# Isovaleryl-CoA dehydrogenase, mitochondrial (IVD) in Felis catus

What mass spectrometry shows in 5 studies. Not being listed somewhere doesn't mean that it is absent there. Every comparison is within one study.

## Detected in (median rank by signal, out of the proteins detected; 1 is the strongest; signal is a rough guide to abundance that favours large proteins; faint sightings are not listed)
renal cortex — #59 of 2600 (1 study)
renal medulla — #72 of 2400 (1 study)
heart — #83 of 530 (1 study)
brain — #210 of 1300 (1 study)
oocytes — #350 of 3200 (1 study)
skeletal muscle — #300 of 2100 (1 study)
connective tissue — #1200 of 1800 (1 study)